At1g15730 (At1g15730/F7H2_7), Arabidopsis thaliana

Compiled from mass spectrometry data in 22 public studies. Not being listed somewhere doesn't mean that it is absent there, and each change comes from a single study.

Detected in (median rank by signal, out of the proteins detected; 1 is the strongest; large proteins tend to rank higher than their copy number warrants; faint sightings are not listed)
rosette: no. 1200 of 4600 (2 studies, 1100 to 1300)
cultured cells: no. 1500 of 3500 (1 study)
seedling (Arabidopsis thaliana with Actinacidiphila bryophytorum): no. 1400 of 2400 (1 study)
seedling: no. 2000 of 5000 (11 studies, middle half 1600 to 2500)
seedling (Arabidopsis thaliana with Actinacidiphila cocklensis): no. 1600 of 2400 (1 study)
shoot: no. 2200 of 4500 (2 studies, 2000 to 2400)
whole plant: no. 2800 of 6500 (3 studies, 2300 to 6600)

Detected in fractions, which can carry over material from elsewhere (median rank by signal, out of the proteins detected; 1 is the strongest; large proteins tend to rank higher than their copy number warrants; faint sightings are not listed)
cell suspension culture, soluble fraction: no. 1600 of 6000 (1 study)

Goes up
imbibed (48 h) vs after-ripened seeds, monosomal fraction [seeds of Arabidopsis thaliana accession Col-0]: 16× (n=3)
clpc1 mutant vs wild type [seedlings of Arabidopsis thaliana Col-0]: 2.2× (n=3)
gun1-101 clpc1 double mutant (20 days) vs wild type (11 days) [seedlings of Arabidopsis thaliana Col-0]: 1.7× (n=3)

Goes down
cold (5 °C, 7 days) at low light vs 20 °C at standard light, both with dexamethasone [leaves of hydroponically grown Arabidopsis thaliana Col-0 wild-type plants]: 3.3×
Cvi-0 vs Col-0, imbibed seeds, monosomal fraction [seeds of Arabidopsis thaliana accession Cvi-0 vs seeds of Arabidopsis thaliana accession Col-0]: 6.1× (n=3)
Cvi-0 vs Col-0, imbibed seeds, polysomal fraction [seeds of Arabidopsis thaliana accession Cvi-0 vs seeds of Arabidopsis thaliana accession Col-0]: 3.2× (n=3)
nitrogen starvation vs control with nitrogen [Arabidopsis thaliana Col-0 plants]: 11× (n=4)
carbon starvation vs control with carbon, in atg5 knockout [Arabidopsis thaliana plants]: 2.9× (n=4)
nitrogen starvation vs control with nitrogen, in atg5 knockout [Arabidopsis thaliana plants]: 27× (n=4)
carbon starvation vs control with carbon, in atg7 knockout [Arabidopsis thaliana plants]: 5.7× (n=4); this study has 3 more such comparisons

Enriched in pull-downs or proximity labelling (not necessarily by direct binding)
inactive proAtLEGbeta-C211A pull-down vs lysate alone [His-tag pull-downs from leaf lysate of Arabidopsis thaliana VPE0 (legumain-free) mutant plants]: 4.3× (n=3)